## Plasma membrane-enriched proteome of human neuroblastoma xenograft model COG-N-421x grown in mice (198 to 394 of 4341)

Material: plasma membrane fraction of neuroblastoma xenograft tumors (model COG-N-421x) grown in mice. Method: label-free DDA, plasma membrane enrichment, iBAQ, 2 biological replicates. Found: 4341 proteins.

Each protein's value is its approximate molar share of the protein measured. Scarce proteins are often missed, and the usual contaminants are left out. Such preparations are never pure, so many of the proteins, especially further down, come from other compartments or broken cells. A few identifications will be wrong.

| Rank | Gene | Description | Abundance (%) | Seen in | Usual location |
| --- | --- | --- | --- | --- | --- |
| 198 | ARF1 | ADP-ribosylation factor 1 | 0.095 | 2/2 | Golgi and synapse |
| 199 | ATP6V0A1 | V-type proton ATPase 116 kDa subunit a 1 | 0.094 | 2/2 | cytoplasmic vesicle and clathrin-coated vesicle membrane |
| 200 | RPL32 | Large ribosomal subunit protein eL32 | 0.094 | 2/2 | cytoplasm |
| 201 | MPZ | Myelin protein P0 | 0.093 | 1/2 | cell membrane and myelin membrane |
| 202 | COX6A1 | Cytochrome c oxidase subunit 6A1, mitochondrial | 0.093 | 2/2 | mitochondrion |
| 203 | APMAP | Adipocyte plasma membrane-associated protein | 0.093 | 2/2 | membrane |
| 204 | RHOG | Rho-related GTP-binding protein RhoG | 0.092 | 2/2 | cell membrane |
| 205 | VCP | Transitional endoplasmic reticulum ATPase | 0.092 | 2/2 | cytoplasm and cytosol |
| 206 | DAD1 | Dolichyl-diphosphooligosaccharide--protein glycosyltransferase subunit DAD1 | 0.09 | 2/2 | endoplasmic reticulum |
| 207 | SSR4 | Translocon-associated protein subunit delta | 0.09 | 2/2 | endoplasmic reticulum |
| 208 | RAB10 | Ras-related protein Rab-10 | 0.09 | 2/2 | cytoplasmic vesicle membrane and Golgi |
| 209 | RPL19 | Large ribosomal subunit protein eL19 | 0.09 | 2/2 | cytoplasm |
| 210 | PDIA4 | Protein disulfide-isomerase A4 | 0.089 | 2/2 | endoplasmic reticulum and melanosome |
| 211 | FIS1 | Mitochondrial fission 1 protein | 0.089 | 2/2 | mitochondrion and peroxisome |
| 212 | DDOST | Dolichyl-diphosphooligosaccharide--protein glycosyltransferase 48 kDa subunit | 0.089 | 2/2 | endoplasmic reticulum |
| 213 | UBE2N/UBE2NL | Ubiquitin-conjugating enzyme E2 N | 0.088 | 2/2 | nucleus and cytoplasm |
| 214 | SDCBP | Syntenin-1 | 0.088 | 2/2 | cell junction and focal adhesion |
| 215 | SDHA | Succinate dehydrogenase [ubiquinone] flavoprotein subunit, mitochondrial | 0.088 | 2/2 | mitochondrion |
| 216 | UQCRB | Cytochrome b-c1 complex subunit 7 | 0.088 | 2/2 | mitochondrion |
| 217 | GNG10 | Guanine nucleotide-binding protein G(I)/G(S)/G(O) subunit gamma-10 | 0.087 | 2/2 | cell membrane |
| 218 | CLTC | Clathrin heavy chain 1 | 0.087 | 2/2 | cytoplasmic vesicle membrane and membrane |
| 219 | CNTFR | Ciliary neurotrophic factor receptor subunit alpha | 0.086 | 2/2 | cell membrane |
| 220 | STXBP1 | Syntaxin-binding protein 1 | 0.086 | 2/2 | cytoplasm and cytosol |
| 221 | HADHA | Trifunctional enzyme subunit alpha, mitochondrial | 0.086 | 2/2 | mitochondrion |
| 222 | TPM4 | Tropomyosin alpha-4 chain | 0.086 | 2/2 | cytoplasm and cytoskeleton |
| 223 | RPL15 | Large ribosomal subunit protein eL15 | 0.086 | 2/2 | cytoplasm |
| 224 | LAMTOR5 | Ragulator complex protein LAMTOR5 | 0.085 | 2/2 | lysosome and cytoplasm |
| 225 | MYL6 | Myosin light polypeptide 6 | 0.085 | 2/2 |  |
| 226 | ATP5MF | ATP synthase F(0) complex subunit f, mitochondrial | 0.085 | 2/2 | mitochondrion |
| 227 | SLC25A3 | Solute carrier family 25 member 3 | 0.085 | 2/2 | mitochondrion |
| 228 | RPL3 | Large ribosomal subunit protein uL3 | 0.084 | 2/2 | nucleus and nucleolus |
| 229 | CISD2 | CDGSH iron-sulfur domain-containing protein 2 | 0.084 | 2/2 | endoplasmic reticulum and mitochondrion |
| 230 | CCT2 | T-complex protein 1 subunit beta | 0.084 | 2/2 | cytoplasm |
| 231 | VAPB | Vesicle-associated membrane protein-associated protein B/C | 0.084 | 2/2 | endoplasmic reticulum |
| 232 | ATP6V0D1 | V-type proton ATPase subunit d 1 | 0.084 | 2/2 | membrane and lysosome |
| 233 | PSMA5 | Proteasome subunit alpha type-5 | 0.083 | 2/2 | cytoplasm and nucleus |
| 234 | RPL23 | Large ribosomal subunit protein uL14 | 0.082 | 2/2 | cytoplasm |
| 235 | SLC4A1 | Band 3 anion transport protein | 0.082 | 2/2 | cell membrane and basolateral cell membrane |
| 236 | RPS7 | Small ribosomal subunit protein eS7 | 0.082 | 2/2 | cytoplasm and cytoskeleton |
| 237 | STMN2 | Stathmin-2 | 0.082 | 2/2 | cytoplasm and perinuclear region |
| 238 | PEBP1 | Phosphatidylethanolamine-binding protein 1 | 0.081 | 2/2 | cytoplasm |
| 239 | ANP32E | Acidic leucine-rich nuclear phosphoprotein 32 family member E | 0.081 | 2/2 | cytoplasm and nucleus |
| 240 | COX5B | Cytochrome c oxidase subunit 5B, mitochondrial | 0.081 | 2/2 | mitochondrion |
| 241 | TM9SF2 | Transmembrane 9 superfamily member 2 | 0.08 | 2/2 | endosome membrane and Golgi |
| 242 | RPS20 | Small ribosomal subunit protein uS10 | 0.08 | 2/2 | cytoplasm |
| 243 | TOMM22 | Mitochondrial import receptor subunit TOM22 homolog | 0.079 | 2/2 | mitochondrion |
| 244 | ANK1 | Ankyrin-1 | 0.079 | 2/2 | cytoplasm and cytoskeleton |
| 245 | SRSF3 | Serine/arginine-rich splicing factor 3 | 0.079 | 2/2 | nucleus and cytoplasm |
| 246 | RPL10 | Large ribosomal subunit protein uL16 | 0.078 | 2/2 | cytoplasm |
| 247 | PRKCSH | Glucosidase 2 subunit beta | 0.078 | 2/2 | endoplasmic reticulum |
| 248 | NAPA | Alpha-soluble NSF attachment protein | 0.077 | 2/2 | cell membrane |
| 249 | TMED10 | Transmembrane emp24 domain-containing protein 10 | 0.077 | 2/2 | endoplasmic reticulum and Golgi |
| 250 | SNAP25 | Synaptosomal-associated protein 25 | 0.077 | 2/2 | cytoplasm and perinuclear region |
| 251 | RPL7 | Large ribosomal subunit protein uL30 | 0.077 | 2/2 | cytoplasm |
| 252 | H2AZ2/H2AZ1 | Histone H2A.V | 0.077 | 2/2 | nucleus and chromosome |
| 253 | RAB35 | Ras-related protein Rab-35 | 0.076 | 2/2 | cell membrane and membrane |
| 254 | CD59 | CD59 glycoprotein | 0.076 | 2/2 | cell membrane and secreted |
| 255 | DPM3 | Dolichol-phosphate mannosyltransferase subunit 3 | 0.076 | 2/2 | endoplasmic reticulum |
| 256 | RALA | Ras-related protein Ral-A | 0.076 | 2/2 | cell membrane and cleavage furrow |
| 257 | FSCN1 | Fascin | 0.075 | 2/2 | cytoplasm and cytosol |
| 258 | YBX1 | Y-box-binding protein 1 | 0.075 | 2/2 | cytoplasm and nucleus |
| 259 | GANAB | Neutral alpha-glucosidase AB | 0.075 | 2/2 | endoplasmic reticulum and Golgi |
| 260 | RANBP1 | Ran-specific GTPase-activating protein | 0.075 | 2/2 |  |
| 261 | TMED2 | Transmembrane emp24 domain-containing protein 2 | 0.075 | 2/2 | cytoplasmic vesicle membrane and cytoplasmic vesicle |
| 262 | RPS6 | Small ribosomal subunit protein eS6 | 0.074 | 2/2 | cytoplasm and nucleus |
| 263 | GPM6A | Neuronal membrane glycoprotein M6-a | 0.074 | 2/2 | cell membrane and cell projection |
| 264 | GNAQ | Guanine nucleotide-binding protein G(q) subunit alpha | 0.074 | 2/2 | cell membrane and Golgi |
| 265 | ANXA6 | Annexin A6 | 0.074 | 2/2 | cytoplasm and melanosome |
| 266 | MYH10 | Myosin-10 | 0.074 | 2/2 | cell projection and lamellipodium |
| 267 | CYB5A | Cytochrome b5 | 0.074 | 2/2 | endoplasmic reticulum and microsome membrane |
| 268 | LMAN1 | Protein ERGIC-53 | 0.074 | 2/2 | endoplasmic reticulum and Golgi |
| 269 | ATP2B1 | Plasma membrane calcium-transporting ATPase 1 | 0.074 | 2/2 | cell membrane and basolateral cell membrane |
| 270 | DDX39B | Spliceosome RNA helicase DDX39B | 0.073 | 2/2 | nucleus and cytoplasm |
| 271 | TECR | Very-long-chain enoyl-CoA reductase | 0.073 | 2/2 | endoplasmic reticulum |
| 272 | TRIM28 | Transcription intermediary factor 1-beta | 0.073 | 2/2 | nucleus |
| 273 | RPL17 | Large ribosomal subunit protein uL22 | 0.072 | 2/2 | cytoplasm |
| 274 | SPCS2 | Signal peptidase complex subunit 2 | 0.072 | 2/2 | endoplasmic reticulum |
| 275 | ITGB1 | Integrin beta-1 | 0.071 | 2/2 | cell membrane and cell projection |
| 276 | RPS11 | Small ribosomal subunit protein uS17 | 0.071 | 2/2 | cytoplasm and nucleus |
| 277 | COX6B1 | Cytochrome c oxidase subunit 6B1 | 0.071 | 2/2 | mitochondrion |
| 278 | CISD1 | CDGSH iron-sulfur domain-containing protein 1 | 0.07 | 2/2 | mitochondrion |
| 279 | MTX2 | Metaxin-2 | 0.07 | 2/2 | mitochondrion |
| 280 | RPL27A | Large ribosomal subunit protein uL15 | 0.07 | 2/2 | cytoplasm |
| 281 | TMED9 | Transmembrane emp24 domain-containing protein 9 | 0.07 | 2/2 | endoplasmic reticulum and Golgi |
| 282 | DLK1 | Protein delta homolog 1 | 0.069 | 2/2 | membrane and cytoplasm |
| 283 | MDH1 | Malate dehydrogenase, cytoplasmic | 0.069 | 2/2 | cytoplasm and cytosol |
| 284 | APOC1 | Apolipoprotein C-I | 0.069 | 2/2 | secreted |
| 285 | CACNA2D1 | Voltage-dependent calcium channel subunit alpha-2/delta-1 | 0.069 | 2/2 | membrane and cell membrane |
| 286 | TOMM70 | Mitochondrial import receptor subunit TOM70 | 0.068 | 2/2 | mitochondrion |
| 287 | STX12 | Syntaxin-12 | 0.068 | 2/2 | endosome membrane and Golgi |
| 288 | CHMP4B | Charged multivesicular body protein 4b | 0.068 | 2/2 | cytoplasm and cytosol |
| 289 | ARL8B | ADP-ribosylation factor-like protein 8B | 0.067 | 2/2 | late endosome membrane and lysosome |
| 290 | NAP1L1 | Nucleosome assembly protein 1-like 1 | 0.067 | 2/2 | nucleus and melanosome |
| 291 | TMSB4X | Thymosin beta-4 | 0.067 | 2/2 | cytoplasm and cytoskeleton |
| 292 | PCBP2 | Poly(rC)-binding protein 2 | 0.067 | 2/2 | nucleus and cytoplasm |
| 293 | SLC7A5 | Large neutral amino acids transporter small subunit 1 | 0.067 | 2/2 | apical cell membrane and cell membrane |
| 294 | EEF1B2 | Elongation factor 1-beta | 0.067 | 2/2 |  |
| 295 | HSPA9 | Stress-70 protein, mitochondrial | 0.067 | 2/2 | mitochondrion and nucleus |
| 296 | SLC2A1 | Solute carrier family 2, facilitated glucose transporter member 1 | 0.066 | 2/2 | cell membrane and melanosome |
| 297 | PAICS | Bifunctional phosphoribosylaminoimidazole carboxylase/phosphoribosylaminoimidazole succinocarboxamide synthetase | 0.066 | 2/2 |  |
| 298 | H1-0 | Histone H1.0 | 0.066 | 2/2 | nucleus and chromosome |
| 299 | MT-ATP8 | ATP synthase F(0) complex subunit 8 | 0.065 | 2/2 | mitochondrion |
| 300 | NME2 | Nucleoside diphosphate kinase B | 0.065 | 2/2 | cytoplasm and cell projection |
| 301 | TOMM40 | Mitochondrial import receptor subunit TOM40 homolog | 0.065 | 2/2 | mitochondrion |
| 302 | YWHAH | 14-3-3 protein eta | 0.065 | 2/2 |  |
| 303 | SEC22B | Vesicle-trafficking protein SEC22b | 0.065 | 2/2 | endoplasmic reticulum and Golgi |
| 304 | IER3IP1 | Immediate early response 3-interacting protein 1 | 0.065 | 2/2 | endoplasmic reticulum |
| 305 | STOML2 | Stomatin-like protein 2, mitochondrial | 0.065 | 2/2 | cell membrane and mitochondrion |
| 306 | IPO5 | Importin-5 | 0.065 | 2/2 | cytoplasm and nucleus |
| 307 | RPS3 | Small ribosomal subunit protein uS3 | 0.064 | 2/2 | cytoplasm and nucleus |
| 308 | LAMP1 | Lysosome-associated membrane glycoprotein 1 | 0.064 | 2/2 | lysosome and endosome membrane |
| 309 | VAT1 | Synaptic vesicle membrane protein VAT-1 homolog | 0.064 | 2/2 | cytoplasm and mitochondrion |
| 310 | RPL14 | Large ribosomal subunit protein eL14 | 0.063 | 2/2 | cytoplasm |
| 311 | BCAP31 | B-cell receptor-associated protein 31 | 0.062 | 2/2 | endoplasmic reticulum |
| 312 | RAB11B | Ras-related protein Rab-11B | 0.062 | 2/2 | recycling endosome membrane and cytoplasmic vesicle |
| 313 | CTNNA2 | Catenin alpha-2 | 0.062 | 2/2 | cell membrane and cytoplasm |
| 314 | STX1A | Syntaxin-1A | 0.062 | 2/2 | cytoplasmic vesicle and secretory vesicle |
| 315 | HBD | Hemoglobin subunit delta | 0.062 | 2/2 |  |
| 316 | RPL13A | Large ribosomal subunit protein uL13 | 0.061 | 2/2 | cytoplasm |
| 317 | PCBP1 | Poly(rC)-binding protein 1 | 0.061 | 2/2 | nucleus and cytoplasm |
| 318 | MT-CO3 | Cytochrome c oxidase subunit 3 | 0.061 | 2/2 | mitochondrion |
| 319 | GDAP1 | Ganglioside-induced differentiation-associated protein 1 | 0.061 | 2/2 | mitochondrion and cytoplasm |
| 320 | HNRNPU | Heterogeneous nuclear ribonucleoprotein U | 0.061 | 2/2 | nucleus and chromosome |
| 321 | RTN4 | Reticulon-4 | 0.06 | 2/2 | endoplasmic reticulum and cell membrane |
| 322 | SLC3A2 | Amino acid transporter heavy chain SLC3A2 | 0.06 | 2/2 | apical cell membrane and cell membrane |
| 323 | BAX | Apoptosis regulator BAX | 0.06 | 2/2 | mitochondrion and cytoplasm |
| 324 | PHGDH | D-3-phosphoglycerate dehydrogenase | 0.06 | 2/2 |  |
| 325 | RPS4X | Small ribosomal subunit protein eS4, X isoform | 0.06 | 2/2 | cytoplasm and nucleus |
| 326 | XRCC6 | X-ray repair cross-complementing protein 6 | 0.06 | 2/2 | nucleus and chromosome |
| 327 | SLC25A11 | Mitochondrial 2-oxoglutarate/malate carrier protein | 0.06 | 2/2 | mitochondrion |
| 328 | RPL38 | Large ribosomal subunit protein eL38 | 0.059 | 2/2 | cytoplasm |
| 329 | HSPA1B/HSPA1A | Heat shock 70 kDa protein 1B | 0.059 | 2/2 | cytoplasm and cytoskeleton |
| 330 | TSFM | Elongation factor Ts, mitochondrial | 0.059 | 2/2 | mitochondrion |
| 331 | RCN2 | Reticulocalbin-2 | 0.059 | 2/2 | endoplasmic reticulum |
| 332 | CTNNA1 | Catenin alpha-1 | 0.059 | 2/2 | cytoplasm and cytoskeleton |
| 333 | ST13/ST13P5/ST13P4 | Hsc70-interacting protein | 0.059 | 2/2 | cytoplasm |
| 334 | HACD3 | Very-long-chain (3R)-3-hydroxyacyl-CoA dehydratase 3 | 0.058 | 2/2 | endoplasmic reticulum |
| 335 | RPL36 | Large ribosomal subunit protein eL36 | 0.058 | 2/2 | cytoplasm and cytosol |
| 336 | MXRA7 | Matrix-remodeling-associated protein 7 | 0.058 | 2/2 | membrane |
| 337 | SEC61B | Protein transport protein Sec61 subunit beta | 0.058 | 2/2 | endoplasmic reticulum |
| 338 | ARL6IP1 | ADP-ribosylation factor-like protein 6-interacting protein 1 | 0.058 | 2/2 | endomembrane system and endoplasmic reticulum |
| 339 | EEF1A2 | Elongation factor 1-alpha 2 | 0.058 | 2/2 | endoplasmic reticulum |
| 340 | VGF | Neurosecretory protein VGF | 0.058 | 2/2 | secreted and cytoplasmic vesicle |
| 341 | RPS13 | Small ribosomal subunit protein uS15 | 0.057 | 2/2 | cytoplasm and nucleus |
| 342 | ERLIN2 | Erlin-2 | 0.057 | 2/2 | endoplasmic reticulum |
| 343 | HYOU1 | Hypoxia up-regulated protein 1 | 0.057 | 2/2 | endoplasmic reticulum |
| 344 | PRDX6 | Peroxiredoxin-6 | 0.057 | 2/2 | cytoplasm and lysosome |
| 345 | RPS15A | Small ribosomal subunit protein uS8 | 0.057 | 2/2 | cytoplasm and nucleus |
| 346 | APH1A | Gamma-secretase subunit APH-1A | 0.057 | 2/2 | endoplasmic reticulum and Golgi |
| 347 | M6PR | Cation-dependent mannose-6-phosphate receptor | 0.057 | 2/2 | lysosome |
| 348 | PGK1 | Phosphoglycerate kinase 1 | 0.057 | 2/2 | cytoplasm and cytosol |
| 349 | PGRMC2 | Membrane-associated progesterone receptor component 2 | 0.057 | 2/2 | membrane and nucleus |
| 350 | RPL21 | Large ribosomal subunit protein eL21 | 0.056 | 2/2 | cytoplasm and cytosol |
| 351 | RPLP1 | Large ribosomal subunit protein P1 | 0.056 | 2/2 |  |
| 352 | TUFM | Elongation factor Tu, mitochondrial | 0.055 | 2/2 | mitochondrion |
| 353 | TAGLN2 | Transgelin-2 | 0.055 | 2/2 |  |
| 354 | RPS17 | Small ribosomal subunit protein eS17 | 0.055 | 2/2 | cytoplasm and nucleus |
| 355 | AHCY | Adenosylhomocysteinase | 0.054 | 2/2 | cytoplasm and melanosome |
| 356 | NDUFA8 | NADH dehydrogenase [ubiquinone] 1 alpha subcomplex subunit 8 | 0.054 | 2/2 | mitochondrion |
| 357 | CTNND1 | Catenin delta-1 | 0.054 | 2/2 | cell junction and adherens junction |
| 358 | PCNA | Proliferating cell nuclear antigen | 0.054 | 2/2 | nucleus |
| 359 | LAMTOR1 | Ragulator complex protein LAMTOR1 | 0.053 | 2/2 | lysosome and late endosome membrane |
| 360 | LMAN2 | Vesicular integral-membrane protein VIP36 | 0.053 | 2/2 | endoplasmic reticulum and Golgi |
| 361 | CPD | Carboxypeptidase D | 0.053 | 2/2 | cell membrane |
| 362 | PTBP1 | Polypyrimidine tract-binding protein 1 | 0.052 | 2/2 | nucleus |
| 363 | RPL31 | Large ribosomal subunit protein eL31 | 0.052 | 2/2 | cytoplasm |
| 364 | NDUFB10 | NADH dehydrogenase [ubiquinone] 1 beta subcomplex subunit 10 | 0.052 | 2/2 | mitochondrion |
| 365 | TOMM20 | Mitochondrial import receptor subunit TOM20 homolog | 0.052 | 2/2 | mitochondrion |
| 366 | CHCHD6 | MICOS complex subunit MIC25 | 0.052 | 2/2 | mitochondrion |
| 367 | DBN1 | Drebrin | 0.052 | 2/2 | cytoplasm and cell projection |
| 368 | COX5A | Cytochrome c oxidase subunit 5A, mitochondrial | 0.051 | 2/2 | mitochondrion |
| 369 | NDUFB1 | NADH dehydrogenase [ubiquinone] 1 beta subcomplex subunit 1 | 0.051 | 2/2 | mitochondrion |
| 370 | LGALS1 | Galectin-1 | 0.051 | 2/2 | secreted and extracellular space |
| 371 | GNA13 | Guanine nucleotide-binding protein subunit alpha-13 | 0.051 | 2/2 | cell membrane and melanosome |
| 372 | RPS19 | Small ribosomal subunit protein eS19 | 0.051 | 2/2 | cytoplasm and nucleus |
| 373 | TIMM50 | Mitochondrial import inner membrane translocase subunit TIM50 | 0.051 | 2/2 | mitochondrion and nucleus |
| 374 | RACK1 | Small ribosomal subunit protein RACK1 | 0.051 | 2/2 | cell membrane and cytoplasm |
| 375 | C1QBP | Complement component 1 Q subcomponent-binding protein, mitochondrial | 0.051 | 2/2 | mitochondrion and nucleus |
| 376 | EIF5A/EIF5AL1 | Eukaryotic translation initiation factor 5A-1 | 0.05 | 2/2 | cytoplasm and nucleus |
| 377 | DYNLL2 | Dynein light chain 2, cytoplasmic | 0.05 | 2/2 | cytoplasm and cytoskeleton |
| 378 | ATP6V1E1 | V-type proton ATPase subunit E 1 | 0.05 | 2/2 | apical cell membrane and cytoplasmic vesicle |
| 379 | RPSA | Small ribosomal subunit protein uS2 | 0.05 | 2/2 | cell membrane and cytoplasm |
| 380 | CYB561 | Transmembrane ascorbate-dependent reductase CYB561 | 0.049 | 2/2 | cytoplasmic vesicle and secretory vesicle |
| 381 | MYH9 | Myosin-9 | 0.049 | 2/2 | cytoplasm and cytoskeleton |
| 382 | TM9SF4 | Transmembrane 9 superfamily member 4 | 0.049 | 2/2 | membrane and Golgi |
| 383 | SYP | Synaptophysin | 0.049 | 2/2 | cytoplasmic vesicle and secretory vesicle |
| 384 | RPL24 | Large ribosomal subunit protein eL24 | 0.049 | 2/2 | cytoplasm |
| 385 | ATP6V1B2 | V-type proton ATPase subunit B, brain isoform | 0.049 | 2/2 | apical cell membrane and melanosome |
| 386 | IDH2 | Isocitrate dehydrogenase [NADP], mitochondrial | 0.049 | 2/2 | mitochondrion |
| 387 | RPS25 | Small ribosomal subunit protein eS25 | 0.048 | 2/2 | cytoplasm |
| 388 | TM9SF3 | Transmembrane 9 superfamily member 3 | 0.048 | 2/2 | membrane |
| 389 | RPL26 | Large ribosomal subunit protein uL24 | 0.048 | 2/2 | cytoplasm |
| 390 | FKBP8 | Peptidyl-prolyl cis-trans isomerase FKBP8 | 0.047 | 2/2 | mitochondrion |
| 391 | DCAKD | Dephospho-CoA kinase domain-containing protein | 0.047 | 2/2 |  |
| 392 | CAV1 | Caveolin-1 | 0.047 | 2/2 | Golgi and cell membrane |
| 393 | RPL28 | Large ribosomal subunit protein eL28 | 0.047 | 2/2 | cytoplasm |
| 394 | DPYSL3 | Dihydropyrimidinase-related protein 3 | 0.047 | 2/2 | cytoplasm and cell projection |